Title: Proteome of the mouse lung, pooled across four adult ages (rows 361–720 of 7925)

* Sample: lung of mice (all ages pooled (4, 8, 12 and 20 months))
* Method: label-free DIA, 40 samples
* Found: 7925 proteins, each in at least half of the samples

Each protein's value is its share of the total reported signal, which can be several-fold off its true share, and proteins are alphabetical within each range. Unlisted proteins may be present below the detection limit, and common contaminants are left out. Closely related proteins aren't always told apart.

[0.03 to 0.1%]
symbol	protein
Actn1	Alpha-actinin-1
Actr2	Actin-related protein 2
Ahcy	Adenosylhomocysteinase
Anxa7	Annexin A7
Ap2s1	AP-2 complex subunit sigma
Atox1	Copper transport protein ATOX1
Atp5c1	ATP synthase subunit gamma
Ca4	Carbonic anhydrase 4
Canx	Calnexin
Cbr1	Carbonyl reductase [NADPH] 1
Cd9	CD9 antigen
Cd93	Complement component C1q receptor
Chil3	Chitinase-like protein 3
Clic3	Chloride intracellular channel protein 3
Cndp2	Cytosolic non-specific dipeptidase
Cnn1	Calponin-1
Col6a2	Collagen alpha-2(VI) chain
Col6a3	Collagen, type VI, alpha 3
Copg1	Coatomer subunit gamma-1
Cyc1	Cytochrome c1, heme protein, mitochondrial
Ddx39b	Spliceosome RNA helicase Ddx39b
Eci1	Enoyl-CoA delta isomerase 1, mitochondrial
Eef1d	Elongation factor 1-delta
Esd	S-formylglutathione hydrolase
Fabp4	Fatty acid-binding protein, adipocyte
Fermt2	Fermitin family homolog 2
G6pdx	Glucose-6-phosphate 1-dehydrogenase X
Gdi1	Rab GDP dissociation inhibitor alpha
Gng12	Guanine nucleotide-binding protein G(I)/G(S)/G(O) subunit gamma-12
H1-5	Histone H1.5
Hnrnpc	Heterogeneous nuclear ribonucleoproteins C1/C2
Hnrnpm	Heterogeneous nuclear ribonucleoprotein M
Hp	Haptoglobin
Idh3a	Isocitrate dehydrogenase [NAD] subunit alpha, mitochondrial
Ifitm3	Interferon-induced transmembrane protein 3
Ighm	Immunoglobulin heavy constant mu
Itga1	Integrin alpha-1
Itga3	Integrin alpha-3
Jup	Junction plakoglobin
Lmnb1	Lamin-B1
Lmo7	LIM domain only 7
Ly6c1	Lymphocyte antigen 6C1
Lyn	Tyrosine-protein kinase Lyn
Mb	Myoglobin
Myl7	Myosin regulatory light chain 2, atrial isoform
Napsa	Napsin-A
Npc2	NPC intracellular cholesterol transporter 2
Ogdh	2-oxoglutarate dehydrogenase complex component E1
Pc	Pyruvate carboxylase, mitochondrial
Pdha1	Pyruvate dehydrogenase E1 component subunit alpha, somatic form, mitochondrial
Pdhb	Pyruvate dehydrogenase E1 component subunit beta, mitochondrial
Pls3	Plastin-3
Pon3	Serum paraoxonase/lactonase 3
Ppib	Peptidyl-prolyl cis-trans isomerase B
Prps2	Ribose-phosphate pyrophosphokinase 2
Prpsap1	Phosphoribosyl pyrophosphate synthase-associated protein 1
Ptms	Parathymosin
Rab7a	Ras-related protein Rab-7a
Ralb	Ras-related protein Ral-B
Rpl10a	Large ribosomal subunit protein uL1
Rpl13	Large ribosomal subunit protein eL13
Rpl13a	Large ribosomal subunit protein uL13
Rpl19	Large ribosomal subunit protein eL19
Rpl30	Large ribosomal subunit protein eL30
Rpl31	Large ribosomal subunit protein eL31
Rpl4	Large ribosomal subunit protein uL4
Rpl7a	Large ribosomal subunit protein eL8
Rps13	Small ribosomal subunit protein uS15
Rps27	Small ribosomal subunit protein eS27
Rps27a	Ubiquitin-ribosomal protein eS31 fusion protein
Rps5	Small ribosomal subunit protein uS7
Sdha	Succinate dehydrogenase [ubiquinone] flavoprotein subunit, mitochondrial
Sdhb	Succinate dehydrogenase [ubiquinone] iron-sulfur subunit, mitochondrial
Septin7	Septin-7
Serpina1b	Alpha-1-antitrypsin 1-2
Serpinc1	Antithrombin-III
Slc44a2	Choline transporter-like protein 2
Slc4a1	Band 3 anion transport protein
Srsf6	Serine/arginine-rich splicing factor 6
Trap1	Heat shock protein 75 kDa, mitochondrial
Tubb4a	Tubulin beta-4A chain
Ube2n	Ubiquitin-conjugating enzyme E2 N
Uqcrfs1	Cytochrome b-c1 complex subunit Rieske, mitochondrial
Wars1	Tryptophan--tRNA ligase, cytoplasmic
Xdh	Xanthine dehydrogenase/oxidase
Ywhab	14-3-3 protein beta/alpha
Ywhag	14-3-3 protein gamma

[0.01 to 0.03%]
gene name	protein name
Acadm	Medium-chain specific acyl-CoA dehydrogenase, mitochondrial
Acat1	Acetyl-CoA acetyltransferase, mitochondrial
Acly	ATP-citrate synthase
Acot2	Acyl-coenzyme A thioesterase 2, mitochondrial
Acot7	Cytosolic acyl coenzyme A thioester hydrolase
Acp1	Low molecular weight phosphotyrosine protein phosphatase
Acsf2	Medium-chain acyl-CoA ligase ACSF2, mitochondrial
Actr1a	Alpha-centractin
Actr3	Actin-related protein 3
Adh5	Alcohol dehydrogenase class-3
Adk	Adenosine kinase
Ak3	GTP:AMP phosphotransferase AK3, mitochondrial
Akr1a1	Aldo-keto reductase family 1 member A1
Akr1c14	3-alpha-hydroxysteroid dehydrogenase type 1
Alcam	CD166 antigen
Anp32b	Acidic leucine-rich nuclear phosphoprotein 32 family member B
Aoc3	Amine oxidase [copper-containing] 3
Ap2b1	AP-2 complex subunit beta
Ap2m1	AP-2 complex subunit mu
Apoa2	Apolipoprotein A-II
Apoa4	Apolipoprotein A-IV
Aqp5	Aquaporin-5
Arf1	ADP-ribosylation factor 1
Arhgap1	Rho GTPase-activating protein 1
Arhgap18	Rho GTPase-activating protein 18
Arpc2	Actin-related protein 2/3 complex subunit 2
Atp5f1e	ATP synthase F(1) complex subunit epsilon, mitochondrial
Atp5if1	ATPase inhibitor, mitochondrial
Atp5me	ATP synthase F(0) complex subunit e, mitochondrial
Atp5mg	ATP synthase F(0) complex subunit g, mitochondrial
Atp5pb	ATP synthase peripheral stalk subunit b, mitochondrial
Atp5pf	ATP synthase peripheral stalk subunit F6, mitochondrial
Atp6v1a	V-type proton ATPase catalytic subunit A
Baz2a	Bromodomain adjacent to zinc finger domain protein 2A
Ca1	Carbonic anhydrase 1
Calcrl	Calcitonin gene-related peptide type 1 receptor
Cald1	Caldesmon 1
Calu	Calumenin
Capg	Macrophage-capping protein
Capza1	F-actin-capping protein subunit alpha-1
Capza2	F-actin-capping protein subunit alpha-2
Capzb	F-actin-capping protein subunit beta
Cct3	T-complex protein 1 subunit gamma
Cct7	T-complex protein 1 subunit eta
Cct8	T-complex protein 1 subunit theta
Cd81	CD81 antigen
Ces1c	Carboxylesterase 1C
Cisd1	CDGSH iron-sulfur domain-containing protein 1
Clta	Clathrin light chain A
Cltb	Clathrin light chain B
Cmpk1	UMP-CMP kinase
Cnn2	Calponin-2
Col4a1	Collagen alpha-1(IV) chain
Col6a1	Collagen alpha-1(VI) chain
Coro1b	Coronin-1B
Coro1c	Coronin-1C
Cotl1	Coactosin-like protein
Cox5b	Cytochrome c oxidase subunit 5B, mitochondrial
Cox7c	Cytochrome c oxidase subunit 7C, mitochondrial
Ctnnd1	Catenin delta-1
Ctsc	Dipeptidyl peptidase 1
Cttn	Src substrate cortactin
Cyb5b	Cytochrome b5 type B
Dbi	Acyl-CoA-binding protein
Dctn2	Dynactin subunit 2
Ddah2	Putative hydrolase DDAH2
Ddost	Dolichyl-diphosphooligosaccharide--protein glycosyltransferase 48 kDa subunit
Ddx3x	ATP-dependent RNA helicase DDX3X
Ddx5	Probable ATP-dependent RNA helicase DDX5
Decr1	2,4-dienoyl-CoA reductase [(3E)-enoyl-CoA-producing], mitochondrial
Dld	Dihydrolipoyl dehydrogenase, mitochondrial
Dpp4	Dipeptidyl peptidase 4
Dync1h1	Cytoplasmic dynein 1 heavy chain 1
Echs1	Enoyl-CoA hydratase, mitochondrial
Eea1	Early endosome antigen 1
Eef1b	Elongation factor 1-beta
Eef1g	Elongation factor 1-gamma
Eif4h	Eukaryotic translation initiation factor 4H
Elob	Elongin-B
Enpep	Glutamyl aminopeptidase
Epb41l2	Band 4.1-like protein 2
Esam	Endothelial cell-selective adhesion molecule
Fbln5	Fibulin-5
Fga	Fibrinogen alpha chain
Fgg	Fibrinogen gamma chain
Fh	Fumarate hydratase, mitochondrial
Fkbp2	Peptidyl-prolyl cis-trans isomerase FKBP2
Ganab	Neutral alpha-glucosidase AB
Gatd3	Glutamine amidotransferase-like class 1 domain-containing protein 3, mitochondrial
Gimap4	GTPase IMAP family member 4
Glo1	Lactoylglutathione lyase
Gna11	Guanine nucleotide-binding protein subunit alpha-11
Gnaq	Guanine nucleotide-binding protein G(q) subunit alpha
Gpx4	Phospholipid hydroperoxide glutathione peroxidase GPX4
Gstk1	Glutathione S-transferase kappa 1
H6pd	GDH/6PGL endoplasmic bifunctional protein
Hdgf	Hepatoma-derived growth factor
Hibadh	3-hydroxyisobutyrate dehydrogenase, mitochondrial
Hk1	Hexokinase-1
Hnrnpa1	Heterogeneous nuclear ribonucleoprotein A1
Hnrnpab	Heterogeneous nuclear ribonucleoprotein A/B
Hnrnpf	Heterogeneous nuclear ribonucleoprotein F
Hnrnph1	Heterogeneous nuclear ribonucleoprotein H
Hnrnph2	Heterogeneous nuclear ribonucleoprotein H2
Hnrnpl	Heterogeneous nuclear ribonucleoprotein L
Hnrnpul2	Heterogeneous nuclear ribonucleoprotein U-like protein 2
Hp1bp3	Heterochromatin protein 1-binding protein 3
Hsd17b10	3-hydroxyacyl-CoA dehydrogenase type-2
Hsd17b4	Peroxisomal multifunctional enzyme type 2
Hspa12b	Heat shock 70 kDa protein 12B
Hspa4	Heat shock 70 kDa protein 4
Hspa9	Stress-70 protein, mitochondrial
Icam2	Intercellular adhesion molecule 2
Idh3g	Isocitrate dehydrogenase [NAD] subunit gamma 1, mitochondrial
Ighg1	Ig gamma-1 chain C region secreted form
Impa1	Inositol monophosphatase 1
Ivd	Isovaleryl-CoA dehydrogenase, mitochondrial
Kng1	Kininogen-1
Kpnb1	Importin subunit beta-1
Kras	GTPase KRas
Krt18	Keratin, type I cytoskeletal 18
Lcn2	Neutrophil gelatinase-associated lipocalin
Lgals3	Galectin-3
Limch1	LIM and calponin homology domains-containing protein 1
Lmnb2	Lamin-B2
Lpp	Lipoma-preferred partner homolog
Lrp1	Prolow-density lipoprotein receptor-related protein 1
Lta4h	Leukotriene A-4 hydrolase
Ltf	Lactotransferrin
Lyve1	Lymphatic vessel endothelial hyaluronic acid receptor 1
Maob	Amine oxidase [flavin-containing] B
Map4	Microtubule-associated protein 4
Mapk14	Mitogen-activated protein kinase 14
Marcks	Myristoylated alanine-rich C-kinase substrate
Mcam	Cell surface glycoprotein MUC18
Mvp	Major vault protein
Myh10	Myosin-10
Myl12a	Myosin, light chain 12A, regulatory, non-sarcomeric
Myl3	Myosin light chain 3
Myl9	Myosin regulatory light polypeptide 9
Mylk	Myosin light chain kinase, smooth muscle
Myo1b	Unconventional myosin-Ib
Naga	Alpha-N-acetylgalactosaminidase
Naxe	NAD(P)H-hydrate epimerase
Ncl	Nucleolin
Nedd4	E3 ubiquitin-protein ligase NEDD4
Nherf2	Na(+)/H(+) exchange regulatory cofactor NHE-RF2
Niban2	Protein Niban 2
Nono	Non-POU domain-containing octamer-binding protein
Npm1	Nucleophosmin
Npnt	Nephronectin
Oat	Ornithine aminotransferase, mitochondrial
Ogn	Mimecan
Pabpc1	Polyadenylate-binding protein 1
Pafah1b2	Platelet-activating factor acetylhydrolase IB subunit alpha2
Parva	Alpha-parvin
Pdia4	Protein disulfide-isomerase A4
Pdlim1	PDZ and LIM domain protein 1
Pecam1	Platelet endothelial cell adhesion molecule
Pgls	6-phosphogluconolactonase
Pgrmc1	Membrane-associated progesterone receptor component 1
Phb1	Prohibitin 1
Phb2	Prohibitin-2
Plp2	Proteolipid protein 2
Plvap	Plasmalemma vesicle-associated protein
Pnp	Purine nucleoside phosphorylase
Podxl	Podocalyxin
Pon1	Serum paraoxonase/arylesterase 1
Postn	Periostin
Ppp1ca	Serine/threonine-protein phosphatase PP1-alpha catalytic subunit
Ppp1cb	Serine/threonine-protein phosphatase PP1-beta catalytic subunit
Ppp1r14a	Protein phosphatase 1 regulatory subunit 14A
Ppp2cb	Serine/threonine-protein phosphatase 2A catalytic subunit beta isoform
Prep	Prolyl endopeptidase
Prg2	Bone marrow proteoglycan
Prkacb	cAMP-dependent protein kinase catalytic subunit beta
Prkar1a	cAMP-dependent protein kinase type I-alpha regulatory subunit
Prkar2a	cAMP-dependent protein kinase type II-alpha regulatory subunit
Psma4	Proteasome subunit alpha type-4
Psma7	Proteasome subunit alpha type-7
Psmb1	Proteasome subunit beta type-1
Psme2	Proteasome activator complex subunit 2
Ptbp1	Polypyrimidine tract-binding protein 1
Ptgis	Prostacyclin synthase
Pxn	Paxillin
Qdpr	Dihydropteridine reductase
Rab10	Ras-related protein Rab-10
Rab14	Ras-related protein Rab-14
Rab5c	Ras-related protein Rab-5C
Rac2	Ras-related C3 botulinum toxin substrate 2
Rack1	Small ribosomal subunit protein RACK1
Ranbp1	Ran-specific GTPase-activating protein
Rbbp9	Serine hydrolase RBBP9
Rbm3	RNA-binding protein 3
Rbp1	Retinol-binding protein 1
Rdx	Radixin
Rnh1	Ribonuclease inhibitor
Rpl10	Large ribosomal subunit protein uL16
Rpl11	Large ribosomal subunit protein uL5
Rpl15	Large ribosomal subunit protein eL15
Rpl17	Large ribosomal subunit protein uL22
Rpl18a	Large ribosomal subunit protein eL20
Rpl21	Large ribosomal subunit protein eL21
Rpl23	Large ribosomal subunit protein uL14
Rpl24	Large ribosomal subunit protein eL24
Rpl26	Large ribosomal subunit protein uL24
Rpl27	Large ribosomal subunit protein eL27
Rpl32	Large ribosomal subunit protein eL32
Rpl34	Large ribosomal subunit protein eL34
Rpl35	Large ribosomal subunit protein uL29
Rpl36	Large ribosomal subunit protein eL36
Rpl36a	Large ribosomal subunit protein eL42
Rpl5	Large ribosomal subunit protein uL18
Rpl7	Large ribosomal subunit protein uL30
Rpl8	Large ribosomal subunit protein uL2
Rpl9	Large ribosomal subunit protein uL6
Rplp0	Large ribosomal subunit protein uL10
Rplp2	Large ribosomal subunit protein P2
Rpn1	Dolichyl-diphosphooligosaccharide--protein glycosyltransferase subunit 1
Rps10	Small ribosomal subunit protein eS10
Rps11	Small ribosomal subunit protein uS17
Rps16	Small ribosomal subunit protein uS9
Rps19	Small ribosomal subunit protein eS19
Rps2	Small ribosomal subunit protein uS5
Rps20	Small ribosomal subunit protein uS10
Rps28	Small ribosomal subunit protein eS28
Rps29	Small ribosomal subunit protein uS14
Samhd1	Deoxynucleoside triphosphate triphosphohydrolase SAMHD1
Sar1a	Small COPII coat GTPase SAR1A
Septin2	Septin-2
Serpinb1a	Leukocyte elastase inhibitor A
Sfpq	Splicing factor, proline- and glutamine-rich
Sftpc	Surfactant protein C
Sfxn3	Sideroflexin-3
Sh3bgrl	Adapter Sh3bgrl
Slc25a11	Mitochondrial 2-oxoglutarate/malate carrier protein
Slc25a27	Mitochondrial uncoupling protein 4
Slco2a1	Solute carrier organic anion transporter family member 2A1
Smc1a	Structural maintenance of chromosomes protein 1A
Snrpb/Snrpn	Small nuclear ribonucleoprotein-associated protein B
Snrpd3	Small nuclear ribonucleoprotein Sm D3
Snrpe	Small nuclear ribonucleoprotein E
Sntb2	Beta-2-syntrophin
Sod3	Extracellular superoxide dismutase [Cu-Zn]
Sorbs3	Vinexin
Spr	Sepiapterin reductase
Sqor	Sulfide:quinone oxidoreductase, mitochondrial
Srsf7	Serine/arginine-rich splicing factor 7
Stip1	Stress-induced-phosphoprotein 1
Sucla2	Succinate--CoA ligase [ADP-forming] subunit beta, mitochondrial
Suclg1	Succinate--CoA ligase [ADP/GDP-forming] subunit alpha, mitochondrial
Sumo2	Small ubiquitin-related modifier 2
Syncrip	Heterogeneous nuclear ribonucleoprotein Q
Sypl1	Synaptophysin-like protein 1
Tardbp	TAR DNA-binding protein 43
Tfam	Transcription factor A, mitochondrial
Tgm2	Protein-glutamine gamma-glutamyltransferase 2
Tjp1	Tight junction protein 1
Tjp2	Tight junction protein 2
Tmem109	Voltage-gated monoatomic cation channel TMEM109
Tmod3	Tropomodulin-3
Tmsb4x	Thymosin beta-4
Tpm2	Tropomyosin beta chain
Tubb1	Tubulin beta-1 chain
Tufm	Elongation factor Tu, mitochondrial
Ube2d3	Ubiquitin-conjugating enzyme E2 D3
Uqcrb	Cytochrome b-c1 complex subunit 7
Uqcrc2	Cytochrome b-c1 complex subunit 2, mitochondrial
Uqcrq	Cytochrome b-c1 complex subunit 8
Vdac3	Non-selective voltage-gated ion channel VDAC3
Vps35	Vacuolar protein sorting-associated protein 35
Vwa5a	von Willebrand factor A domain-containing protein 5A
Ywhah	14-3-3 protein eta